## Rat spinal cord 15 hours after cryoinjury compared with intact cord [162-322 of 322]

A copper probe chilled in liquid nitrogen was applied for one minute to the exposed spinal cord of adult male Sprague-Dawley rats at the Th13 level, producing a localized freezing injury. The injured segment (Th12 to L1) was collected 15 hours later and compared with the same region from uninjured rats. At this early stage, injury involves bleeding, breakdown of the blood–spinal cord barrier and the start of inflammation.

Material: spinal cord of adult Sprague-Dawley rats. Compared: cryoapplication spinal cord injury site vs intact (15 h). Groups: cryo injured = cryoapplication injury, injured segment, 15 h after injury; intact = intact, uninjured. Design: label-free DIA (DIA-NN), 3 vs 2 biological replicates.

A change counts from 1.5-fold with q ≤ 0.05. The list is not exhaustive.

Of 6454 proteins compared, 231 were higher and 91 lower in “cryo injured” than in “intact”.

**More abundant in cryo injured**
Alb [P02770]: 5.1-fold, 3/3 agree, q=0.03; C4 [P08649]: 5-fold, 3/3 agree, q=0.03; Mug1 [Q03626]: 5-fold, 3/3 agree, q=0.05; Itih1 [F7EYX4]: 4.9-fold, 3/3 agree, q=0.03; Itgb3 [Q8R2H2]: 4.8-fold, 3/3 agree, q=0.03; Mt1 [P02803]: 4.8-fold, 3/3 agree, q=0.02; Cp [A0A0G2K9I6]: 4.6-fold, 3/3 agree, q=0.04; Apoa4 [P02651]: 4.6-fold, 3/3 agree, q=0.04.
Mt2 [P04355]: 4.5-fold, 3/3 agree, q=0.007; C4b [Q6MG90]: 4.5-fold, 3/3 agree, q=0.04; Serpinf1 [A0A8J8XL70]: 4.4-fold, 3/3 agree, q=0.03; Dlgap5 [A0A8I6ANY5]: 4.3-fold, 3/3 agree, q=0.02; Cfp [A6JZQ8]: 4.2-fold, 3/3 agree, q=0.04; ENSRNOG00000065952 [A0A8I6ALW9]: 4.2-fold, 3/3 agree, q=0.05; Apoc4 [P55797]: 4.1-fold, 3/3 agree, q=0.05; Apoa1 [P04639]: 4.1-fold, 3/3 agree, q=0.02.
Pf4 [P06765]: 4.1-fold, 3/3 agree, q=0.04; Cpn2 [F1LQT4]: 4-fold, 3/3 agree, q=0.04; ENSRNOG00000064086 [A0A8I6AQ74]: 3.9-fold, 3/3 agree, q=0.02; Ighm [A0A8I6APC0]: 3.8-fold, 3/3 agree, q=0.007; Gpx3 [P23764]: 3.8-fold, 3/3 agree, q=0.02; Thbs1 [A0A0G2JV24]: 3.7-fold, 3/3 agree, q=0.05; A1m [Q63041]: 3.7-fold, 3/3 agree, q=0.03; Gfap [P47819]: 3.3-fold, 3/3 agree, q=0.05.
Apob [Q7TMA5]: 3.3-fold, 3/3 agree, q=0.04; Masp1 [Q8CHN8]: 3.2-fold, 3/3 agree, q=0.03; Clu [P05371]: 3.2-fold, 3/3 agree, q=0.02; C1qb [P31721]: 3.1-fold, 3/3 agree, q=0.02; Ugdh [O70199]: 2.9-fold, 3/3 agree, q=0.02; Ctdnep1 [Q3B7T6]: 2.9-fold, 3/3 agree, q=0.01; Btnl10 [D3Z841]: 2.9-fold, 3/3 agree, q=0.05; Stom [A0A8I5ZV26]: 2.9-fold, 3/3 agree, q=0.04.
C1qa [A0A3B0J380]: 2.9-fold, 3/3 agree, q=0.03; Slc4a1 [P23562]: 2.8-fold, 3/3 agree, q=0.05; F13a1 [G3V811]: 2.8-fold, 3/3 agree, q=0.01; Egfr [G3V6K6]: 2.7-fold, 3/3 agree, q=0.04; Cd14 [Q63691]: 2.7-fold, 3/3 agree, q=0.01; Mgst3 [A0A8I6AQS8]: 2.7-fold, 3/3 agree, q=0.02; C1qc [P31722]: 2.5-fold, 3/3 agree, q=0.02; Spta1 [D4A678]: 2.5-fold, 3/3 agree, q=0.05.
Pde5a [A0A8I6GLL2]: 2.4-fold, 3/3 agree, q=0.03; Cd93 [Q9ET61]: 2.4-fold, 3/3 agree, q=0.04; Psmb8 [P28064]: 2.3-fold, 3/3 agree, q=0.05; Qsox1 [Q6IUU3]: 2.3-fold, 3/3 agree, q=0.02; Hapln2 [G3V8G6]: 2.3-fold, 3/3 agree, q=0.02; Flnc [D3ZHA0]: 2.3-fold, 3/3 agree, q=0.02; Htra1 [Q9QZK5]: 2.3-fold, 3/3 agree, q=0.04; Btd [Q5FVF9]: 2.2-fold, 3/3 agree, q=0.04.
Pld4 [G3V904]: 2.2-fold, 3/3 agree, q=0.03; Map2k5 [Q62862]: 2.2-fold, 3/3 agree, q=0.04; Itih3 [Q63416]: 2.2-fold, 3/3 agree, q=0.04; Mt-co1 [P05503]: 2.2-fold, 3/3 agree, q=0.05; Ndufa11 [Q80W89]: 2.2-fold, 3/3 agree, q=0.01; Mrc1 [A0A8I5XVS2]: 2.2-fold, 3/3 agree, q=0.04; Il1rap [Q63621]: 2.2-fold, 3/3 agree, q=0.02; Minpp1 [O35217]: 2.1-fold, 3/3 agree, q=0.01.
Rab38 [Q63483]: 2.1-fold, 3/3 agree, q=0.05; Ifit1bl [A0A8I6APR1]: 2.1-fold, 3/3 agree, q=0.02; Klk6 [O54854]: 2.1-fold, 3/3 agree, q=0.05; Tmem14c [B0BNJ9]: 2-fold, 3/3 agree, q=0.05; Ece1 [P42893]: 2-fold, 3/3 agree, q=0.04; Fcgr1a [A0A0B4J2J0]: 2-fold, 3/3 agree, q=0.04; Lmcd1 [Q6AYF2]: 2-fold, 3/3 agree, q=0.03; Sorcs2 [D3ZW09]: 2-fold, 3/3 agree, q=0.02.
Atp6v0c [P63081]: 2-fold, 3/3 agree, q=0.02; Upp1 [F7F0D5]: 2-fold, 3/3 agree, q=0.02; Syngr3 [D4ABK1]: 2-fold, 3/3 agree, q=0.02; Abcb6 [O70595]: 2-fold, 3/3 agree, q=0.03; Dhcr7 [Q9Z2Z8]: 1.9-fold, 3/3 agree, q=0.02; Eef1a1 [P62630]: 1.9-fold, 3/3 agree, q=0.03; Hsd17b12 [Q6P7R8]: 1.9-fold, 3/3 agree, q=0.04; Prmt8 [F1LWG2]: 1.9-fold, 3/3 agree, q=0.04.
B2m [P07151]: 1.9-fold, 3/3 agree, q=0.04; Dynlt3 [F7FAB7]: 1.9-fold, 3/3 agree, q=0.02; B3galt5 [D4AB20]: 1.9-fold, 3/3 agree, q=0.03; Srxn1 [A0A8I5ZLX4]: 1.9-fold, 3/3 agree, q=0.03; Vdac3 [Q9R1Z0]: 1.9-fold, 3/3 agree, q=0.01; Slc5a3 [A0A8I6GM79]: 1.9-fold, 3/3 agree, q=0.02; Rpl35a [P04646]: 1.9-fold, 3/3 agree, q=0.03; Hsd17b11 [Q6AYS8]: 1.9-fold, 3/3 agree, q=0.05.
Lgals3 [P08699]: 1.9-fold, 3/3 agree, q=0.04; Tomm40l [A4F267]: 1.9-fold, 3/3 agree, q=0.02; Dhrs7b [Q5RJY4]: 1.8-fold, 3/3 agree, q=0.02; Rpl37a [P61515]: 1.8-fold, 3/3 agree, q=0.04; Sh3bgrl2 [A0A0G2K8I0]: 1.8-fold, 3/3 agree, q=0.02; Eif2s3 [P81795]: 1.8-fold, 3/3 agree, q=0.04; Vwf [A0A8I6AF98]: 1.8-fold, 3/3 agree, q=0.02; Plec [A0A0G2K5T2]: 1.8-fold, 3/3 agree, q=0.02.
Hk2 [P27881]: 1.8-fold, 3/3 agree, q=0.02; Them6 [Q5XIE1]: 1.8-fold, 3/3 agree, q=0.02; Man2a1 [P28494]: 1.8-fold, 3/3 agree, q=0.03; Clstn3 [A0A8I5Y929]: 1.7-fold, 3/3 agree, q=0.05; Tmem205 [D3ZJZ0]: 1.7-fold, 3/3 agree, q=0.03; Ncstn [Q8CGU6]: 1.7-fold, 3/3 agree, q=0.05; Mt-nd4 [P05508]: 1.7-fold, 3/3 agree, q=0.03; Atp8a2 [D4A3X6]: 1.7-fold, 3/3 agree, q=0.02.
Ap2s1 [P62744]: 1.7-fold, 3/3 agree, q=0.02; Cpq [Q6IRK9]: 1.7-fold, 3/3 agree, q=0.04; Acot7 [Q64559]: 1.7-fold, 3/3 agree, q=0.02; Fhl1 [Q9WUH4]: 1.7-fold, 3/3 agree, q=0.03; Ssr4 [Q07984]: 1.7-fold, 3/3 agree, q=0.02; Cd59 [P27274]: 1.7-fold, 3/3 agree, q=0.04; Sema7a [D3ZQP6]: 1.7-fold, 3/3 agree, q=0.05; Tap2 [Q6MGA3]: 1.7-fold, 3/3 agree, q=0.05.
Adh5 [P12711]: 1.7-fold, 3/3 agree, q=0.04; Hapln4 [D3Z9H2]: 1.7-fold, 3/3 agree, q=0.03; S1pr1 [P48303]: 1.7-fold, 3/3 agree, q=0.04; Cldn11 [Q6IRG7]: 1.7-fold, 3/3 agree, q=0.04; Cpt1a [P32198]: 1.7-fold, 3/3 agree, q=0.02; Slc22a17 [Q9P290]: 1.6-fold, 3/3 agree, q=0.02; Ap2m1 [P84092]: 1.6-fold, 3/3 agree, q=0.01; Mt-nd5 [P11661]: 1.6-fold, 3/3 agree, q=0.02.
Sdhc [A0A8I5Y7P2]: 1.6-fold, 3/3 agree, q=0.03; Slc25a36 [D4ACN9]: 1.6-fold, 3/3 agree, q=0.04; Sypl1 [A0A8I6A9E4]: 1.6-fold, 3/3 agree, q=0.04; Ano10 [A0A8I5ZUI2]: 1.6-fold, 3/3 agree, q=0.04; Aqp4 [A0A8L2R6N8]: 1.6-fold, 3/3 agree, q=0.04; Jagn1 [Q4KM64]: 1.6-fold, 3/3 agree, q=0.04; Syngr1 [Q62876]: 1.6-fold, 3/3 agree, q=0.01; Abhd3 [D4A3D4]: 1.6-fold, 3/3 agree, q=0.05.
Plp1 [P60203]: 1.6-fold, 3/3 agree, q=0.03; Slc25a11 [G3V6H5]: 1.6-fold, 3/3 agree, q=0.02; Adam23 [A0A8I6AMQ9]: 1.6-fold, 3/3 agree, q=0.03; Uap1 [D3ZF39]: 1.6-fold, 3/3 agree, q=0.02; Prmt1 [Q63009]: 1.6-fold, 3/3 agree, q=0.04; Vcan [D4A8Y6]: 1.6-fold, 3/3 agree, q=0.02; Tmem178b [A0A8I6A4J4]: 1.6-fold, 3/3 agree, q=0.04; Tmem35a [Q6JAM9]: 1.6-fold, 3/3 agree, q=0.03.
Slc14a1 [A0A8J8XP37]: 1.6-fold, 3/3 agree, q=0.05; Rpl30 [P62890]: 1.6-fold, 3/3 agree, q=0.04; Mtch2 [A0A0G2K459]: 1.6-fold, 3/3 agree, q=0.03; Gatm [P50442]: 1.6-fold, 3/3 agree, q=0.02; Twf1 [Q5RJR2]: 1.6-fold, 3/3 agree, q=0.02; Kbtbd2 [D3ZVS6]: 1.6-fold, 3/3 agree, q=0.05; Dpy19l1 [D4AD75]: 1.6-fold, 3/3 agree, q=0.04; Pgap1 [Q765A7]: 1.6-fold, 3/3 agree, q=0.05.
Ift25 [A0A0G2K664]: 1.6-fold, 3/3 agree, q=0.04; Slc25a4 [Q05962]: 1.6-fold, 3/3 agree, q=0.02; Arl8b [Q66HA6]: 1.6-fold, 3/3 agree, q=0.05; Tap1 [P36370]: 1.6-fold, 3/3 agree, q=0.03; Syt11 [O08835]: 1.5-fold, 3/3 agree, q=0.04; Man2c1 [A0A0G2JWT2]: 1.5-fold, 3/3 agree, q=0.03; Fermt2 [A0A8I6G699]: 1.5-fold, 3/3 agree, q=0.04; Pip4p2 [Q4V888]: 1.5-fold, 3/3 agree, q=0.03.
Apod [P23593]: 1.5-fold, 3/3 agree, q=0.04; Slc30a3 [Q6QIX3]: 1.5-fold, 3/3 agree, q=0.02; Pafah1b1 [P63004]: 1.5-fold, 3/3 agree, q=0.02; Rraga [Q63486]: 1.5-fold, 3/3 agree, q=0.03; Mvp [Q62667]: 1.5-fold, 3/3 agree, q=0.02; Twf2 [B0BMY7]: 1.5-fold, 3/3 agree, q=0.04.

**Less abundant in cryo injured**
Chchd2l3 [D3ZTR5]: 1.6-fold, 3/3 agree, q=0.02; Ash2l [A0A8I6ASM7]: 1.5-fold, 3/3 agree, q=0.05; Ppig [O55035]: 1.5-fold, 3/3 agree, q=0.05; Srr [Q76EQ0]: 1.5-fold, 3/3 agree, q=0.03; Snu13 [P55770]: 1.5-fold, 3/3 agree, q=0.04; Rpap1 [Q3T1I9]: 1.5-fold, 3/3 agree, q=0.03; Gripap1 [Q9JHZ4]: 1.5-fold, 3/3 agree, q=0.04; Trim46 [A0A0G2JXN2]: 1.5-fold, 3/3 agree, q=0.05; Rps6kc1 [A0A0G2KB60]: 1.5-fold, 3/3 agree, q=0.03; Tbc1d5 [A0A0G2K712]: 1.5-fold, 3/3 agree, q=0.05.
Myef2 [A0A0G2K402]: 1.5-fold, 3/3 agree, q=0.02.